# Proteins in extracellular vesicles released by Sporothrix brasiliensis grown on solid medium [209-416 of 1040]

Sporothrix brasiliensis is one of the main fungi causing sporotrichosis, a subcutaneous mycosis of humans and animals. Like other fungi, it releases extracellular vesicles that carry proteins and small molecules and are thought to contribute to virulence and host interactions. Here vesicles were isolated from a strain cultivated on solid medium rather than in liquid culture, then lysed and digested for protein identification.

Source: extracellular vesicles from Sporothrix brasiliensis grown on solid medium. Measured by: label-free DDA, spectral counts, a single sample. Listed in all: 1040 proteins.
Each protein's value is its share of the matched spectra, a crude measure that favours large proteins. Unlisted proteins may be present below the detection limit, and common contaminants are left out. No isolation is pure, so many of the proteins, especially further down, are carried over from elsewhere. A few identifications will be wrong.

RNA recognition motif-containing protein (NOP4): 0.12%; Nucleolar GTP-binding protein 2 (NOG2): 0.12%; 40S ribosomal protein S16 (RPS16): 0.12%; 60S ribosomal protein L25 (RPL25): 0.12%; 40S ribosomal protein S26 (RPS26A): 0.12%; 60S acidic ribosomal protein P0 (RPP0): 0.12%; Enoyl-CoA hydratase (SEUCBS140593_000515): 0.12%; Translation termination factor eRF1 (ERF1): 0.12%; L-type lectin-like domain-containing protein (SEUCBS140593_002641): 0.12%; Alpha-1,6-mannosyltransferase Och1 (och1): 0.12%; High copy suppressor of abf2 (YHM1): 0.12%; Myosin-1 (MYO1_1): 0.12%; Glucose-6-phosphate 1-dehydrogenase (ZWF1): 0.12%; Vacuolar protein 8 (VAC8): 0.12%; Phospholipid-transporting ATPase (DRS2): 0.12%; Signal recognition particle 54 kDa protein (SRP54): 0.11%; Elongation factor Tu (TUF1): 0.11%; Ornithine aminotransferase (CAR2): 0.11%; Solute carrier family 25 (Mitochondrial 2-oxodicarboxylate transporter), member 21 (SEUCBS140593_004252): 0.11%; Cell division control protein 11 (CDC11): 0.11%; Isocitrate lyase (ICL1): 0.11%; serine--tRNA ligase (SES1): 0.11%.
Calmodulin (CMD1): 0.11%; Malate synthase (ACU9): 0.11%; Malate dehydrogenase (MDH1): 0.11%; Dihydrolipoyl dehydrogenase (LPD1): 0.11%; Small COPII coat GTPase SAR1 (SAR1): 0.11%; RRM domain-containing protein (SEUCBS140593_006842): 0.11%; Succinate dehydrogenase [ubiquinone] flavoprotein subunit, mitochondrial (SDH1): 0.11%; aldehyde dehydrogenase (NAD(+)) (ALD5): 0.11%; Bifunctional hydroxyacyl-CoA dehydrogenase/enoyl-CoA hydratase fox2 (FOX2_2): 0.11%; ATP-dependent DNA helicase Hrp3 (hrp3): 0.11%; 60S ribosomal protein L20 (RPL20B): 0.11%; Uncharacterized protein (SEUCBS140593_001278): 0.11%; 1-phosphatidylinositol 4-kinase (lsb6): 0.11%; 6-phosphogluconate dehydrogenase, decarboxylating (GND1): 0.11%; GMP synthase [glutamine-hydrolyzing] (GUA1): 0.11%; 60S ribosomal protein L27B (RPL27B): 0.11%; MICOS complex subunit MIC60 (SEUCBS140593_010122): 0.1%; Nuclear localization sequence binding protein (NSR1): 0.1%; GTPase Ryh1 (ryh1): 0.1%; L-type lectin-like domain-containing protein (SEUCBS140593_005292): 0.1%; Translation initiation factor eIF-2 beta subunit (SUI3): 0.1%; Sterol 24-C-methyltransferase (ERG6): 0.1%.
60S ribosomal protein L35, L29 (rpl35): 0.1%; Mucoidy inhibitor-like protein (SEUCBS140593_008797): 0.1%; Eukaryotic translation initiation factor 2 subunit alpha (SUI2): 0.1%; HMG box domain-containing protein (SEUCBS140593_004872): 0.1%; Translation initiation factor 5A-like N-terminal domain-containing protein (SEUCBS140593_003889): 0.1%; 60S ribosomal protein L22 (rpl22): 0.1%; 40S ribosomal protein S20 (RPS20): 0.1%; Glycine cleavage system P protein (GCV2): 0.1%; Nuclear envelope pore membrane protein (SEUCBS140593_008080): 0.1%; Mannan polymerase II complex ANP1 subunit (SEPCBS57363_004679): 0.1%; Rab GDP dissociation inhibitor (GDI1): 0.1%; Eukaryotic translation initiation factor 3 subunit I (TIF34): 0.1%; Citrate synthase (CIT3): 0.1%; acetyl-CoA C-acyltransferase (POT1): 0.1%; Coatomer subunit gamma (SEC21): 0.1%; Cytochrome b-c1 complex subunit 2, mitochondrial (QCR2): 0.1%; Vesicle membrane receptor protein (V-SNARE) (SNC2): 0.1%; Histone H2B (HTB1): 0.1%; ABC transporter domain-containing protein (SEPCBS57363_001220): 0.1%; Translational repressor (SSD1): 0.1%; inorganic diphosphatase (IPP1): 0.1%; RuvB-like helicase (RVB1): 0.1%.
aspartate--tRNA ligase (SEUCBS140593_001181): 0.1%; Synaptotagmin-like protein 2 (SLP2): 0.1%; FAD-dependent urate hydroxylase (ADP1): 0.1%; Ketol-acid reductoisomerase, mitochondrial (ILV5): 0.1%; GTP-binding nuclear protein (GSP1): 0.1%; Protein component of the small (40S) ribosomal subunit (RPS19A): 0.1%; dihydrolipoyllysine-residue succinyltransferase (KGD2): 0.095%; Mannose-1-phosphate guanyltransferase (SEUCBS140593_001609): 0.095%; Pescadillo homolog (NOP7): 0.095%; 40S ribosomal protein S7 (RPS7A): 0.095%; asparagine synthase (glutamine-hydrolyzing) (ASN1): 0.095%; NADH:ubiquinone oxidoreductase 24 (NUO24): 0.095%; Phosphotransferase (hxk1): 0.095%; V-type proton ATPase subunit H (VMA13): 0.095%; Chromatin-remodeling ATPase INO80 (INO80): 0.095%; L-xylulose reductase (LXR1): 0.095%; Amidase domain-containing protein (SEUCBS140593_000974): 0.095%; Methionyl aminopeptidase (SEUCBS140593_007609): 0.095%; Cytochrome c oxidase subunit 6, mitochondrial (COX6): 0.095%; DNA-directed RNA polymerase subunit (RPO21): 0.095%; Replication factor C subunit 4 (RFC4): 0.095%; FACT complex subunit (SPT16): 0.095%.
3-isopropylmalate dehydratase (LEU1): 0.095%; Alpha-1,4 glucan phosphorylase (GPH1_1): 0.095%; Glycogen [starch] synthase (GSY1): 0.095%; Phosphatidylinositol 4,5-bisphosphate-binding protein (SLM2): 0.095%; Vesicular-fusion protein S17 (SEC17): 0.095%; Serine/threonine-protein phosphatase (GLC7): 0.095%; Cytochrome P450 family protein (SEUCBS140593_003143): 0.095%; Cell division control protein (CDC10): 0.095%; Plectin/eS10 N-terminal domain-containing protein (SEUCBS140593_008358): 0.095%; PDZ GRASP-type domain-containing protein (SEUCBS140593_009834): 0.095%; Trehalose-6-phosphate synthase (TPS1): 0.095%; 2-oxoisovalerate dehydrogenase subunit alpha (SEUCBS140593_009697): 0.095%; Transketolase (TKL1_1): 0.095%; Cytochrome b5 heme-binding domain-containing protein (SEUCBS140593_002115): 0.095%; Bactericidal permeability-increasing protein (SEUCBS140593_001785): 0.095%; RCC1-like domain-containing protein (SEUCBS140593_010583): 0.095%; Flavin carrier protein 3 (FLC3_1): 0.095%; Multidrug resistance protein (CDR1): 0.095%; 60S ribosomal protein L12 (RPL12): 0.086%; GTP-binding protein of the rab/ypt (YPT52): 0.086%; GCR1-dependent translation factor 1 (GDT1): 0.086%; t-SNARE coiled-coil homology domain-containing protein (SEUCBS140593_006099): 0.086%.
60S ribosomal protein L30 (RPL30): 0.086%; Pyruvate dehydrogenase E1 component subunit beta (PDB1): 0.086%; 1,3-beta-glucanosyltransferase (GAS5): 0.086%; Histone H2A (HTZ1): 0.086%; ATP synthase subunit gamma (ATP3): 0.086%; Small ribosomal subunit protein uS2 (RPS0): 0.086%; Peroxidase (CCP1): 0.086%; GTP-binding protein Rho1 (RHO1): 0.086%; Catalase (CAT1_1): 0.086%; Golgi to ER traffic-related protein (GET3): 0.086%; Formate dehydrogenase (FDH1_2): 0.086%; methylisocitrate lyase (ICL2): 0.086%; Mitochondrial DNA replication protein yhm2 (YHM2): 0.086%; H/ACA ribonucleoprotein complex subunit CBF5 (CBF5): 0.086%; Synaptobrevin homolog YKT6 (YKT6): 0.086%; NADH-ubiquinone oxidoreductase 21 kDa subunit (SEPCBS57363_005386): 0.086%; Protein-serine/threonine kinase (PDK2): 0.086%; PH domain-containing protein (SEUCBS140593_000549): 0.086%; glutamate--tRNA ligase (SEUCBS140593_001897): 0.086%; AP-1 complex subunit gamma (APL4): 0.086%; Glucose-methanol-choline oxidoreductase N-terminal domain-containing protein (SEPCBS119000_005673): 0.086%; Serine/threonine-protein phosphatase (EXO84_1): 0.086%.
valine--tRNA ligase (VAS1): 0.086%; 4-aminobutyrate aminotransferase (UGA1_2): 0.086%; Saccharopine dehydrogenase (NADP+, L-glutamate-forming) (LYS9): 0.086%; Medium-chain fatty acid-CoA ligase faa2 (FAA2): 0.086%; RAS1 protein (ras1): 0.086%; Dolichol-phosphate mannosyltransferase subunit 1 (DPM1): 0.086%; t-SNARE VTI1 (vti1): 0.086%; Golgi mannosyltransferase complex subunit (MNN9): 0.086%; RNA helicase (FAL1): 0.086%; Mitochondrial ribosomal protein subunit S4 (SEUCBS140593_001174): 0.086%; Ribosomal protein S23 (rps23): 0.086%; BAR adaptor protein Hob3 (hob3): 0.086%; GTP-binding protein rbg1 (RBG1): 0.086%; U2 snRNP component prp10 (prp10): 0.086%; U3 small nucleolar RNA-associated protein 10 (UTP10): 0.086%; Coronin (CRN1): 0.086%; ATP-binding cassette transporter CGR1 (PDH1): 0.086%; non-specific serine/threonine protein kinase (YCK2): 0.086%; ATP-binding cassette, regulator of translational elongation (GCN20): 0.086%; ubiquitinyl hydrolase 1 (UBP15): 0.086%; Importin subunit beta-3 (PSE1): 0.086%; PH domain-containing protein (SEUCBS140593_004913): 0.086%.
26S proteasome non-ATPase regulatory subunit (RPN3): 0.086%; Ribosome biogenesis protein ERB1 (ERB1): 0.086%; Niemann-Pick type C-related protein 1 (NCR1): 0.076%; Pre-mRNA-splicing factor (SEPCBS119000_002196): 0.076%; fumarate hydratase (FUM1): 0.076%; NADH-ubiquinone oxidoreductase 30.4 kDa subunit, mitochondrial (ALI1): 0.076%; DUF6699 domain-containing protein (SEPCBS119000_001315): 0.076%; alpha-1,2-Mannosidase (SEUCBS140593_009646): 0.076%; methylcrotonoyl-CoA carboxylase (MCCC2): 0.076%; Importin subunit alpha (cut15): 0.076%; phenylalanine--tRNA ligase (FRS2): 0.076%; Karyopherin transporter (CRM1): 0.076%; Coatomer subunit beta (SEC26): 0.076%; Isovaleryl-CoA dehydrogenase (SEPCBS57363_006022): 0.076%; Phosphoglycerate kinase (PGK1): 0.076%; Branched-chain-amino-acid aminotransferase (SEUCBS140593_006455): 0.076%; ESCRT-III subunit protein did4 (DID4): 0.076%; NADH dehydrogenase [ubiquinone] iron-sulfur protein 4, mitochondrial (NdufS4): 0.076%; Protein RER1 (RER1): 0.076%; phosphoglucomutase (alpha-D-glucose-1,6-bisphosphate-dependent) (PGM2): 0.076%; Aspartate aminotransferase (AAT1): 0.076%; Alpha 1,2-mannosyltransferase 2.4.1 (KRE2): 0.076%.
P24 complex component (EMP24): 0.076%; Lumenal Hsp70 protein (LHS1): 0.076%; Peroxisomal membrane protein PEX14 (PEX14): 0.076%; Cu/Pi carrier (PIC2): 0.076%; BAR domain-containing protein (GVP36): 0.076%; Aspartate aminotransferase (aat2): 0.076%; Triosephosphate isomerase (TPI1): 0.076%; glutamate synthase (NADH) (GLT1): 0.076%; EDC4-like protein pdc1 beta-propeller domain-containing protein (SEUCBS140593_002669): 0.076%; Sla2 Src-like adaptor 2 (SLA2): 0.076%; Coatomer subunit delta (RET2): 0.076%; Protein transport protein BOS1 (BOS1): 0.076%; Proteasome regulatory particle subunit (RPN5): 0.076%; rRNA (Cytosine-C5-)-methyltransferase nop2 (NOP2): 0.076%; UDP-N-acetylglucosamine diphosphorylase (UAP1): 0.076%; Emp24p/erv25p-related protein (ERP1): 0.076%; Eukaryotic translation initiation factor 3 subunit F (SEUCBS140593_000672): 0.076%; Homoisocitrate dehydrogenase (LYS12): 0.076%; Actin-related protein 4 (ARP4): 0.076%; 26S proteasome regulatory subunit RPN1 (RPN1): 0.076%; Sulfate adenylyltransferase (MET3): 0.076%; Trehalose-phosphatase (SEUCBS140593_003046): 0.076%.
Type I HSP40 co-chaperone (YDJ1): 0.076%; histone deacetylase (RPD3): 0.076%; Peroxiredoxin 1 (PRX1): 0.076%; Elongation factor 1-alpha (SUP35): 0.076%; Cytosolic factor, phosphatidylinositol/phosphatidylcholine transfer protein (SEC14): 0.076%; Ribosome-interacting GTPase 2 (RBG2): 0.076%; Gfo/Idh/MocA-like oxidoreductase N-terminal domain-containing protein (SEUCBS140593_005079): 0.076%; RmlD-like substrate binding domain-containing protein (SEUCBS140593_005847): 0.076%; homocitrate synthase (LYS21): 0.076%; RRM domain-containing protein (SEUCBS140593_006131): 0.076%.